Title: LPE 23:0

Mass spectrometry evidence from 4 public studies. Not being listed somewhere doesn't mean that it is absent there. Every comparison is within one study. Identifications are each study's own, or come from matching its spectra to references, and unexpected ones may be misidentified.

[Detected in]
whole body (Haemonchus contortus)  1 study
sciatic nerve (Mus musculus)  1 study
distal colon (Rattus norvegicus)  1 study
intestinal neoplasm (Rattus norvegicus)  1 study

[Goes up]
tumor vs no tumor, without fish oil — distal colon of rats — 5.7× (n=3)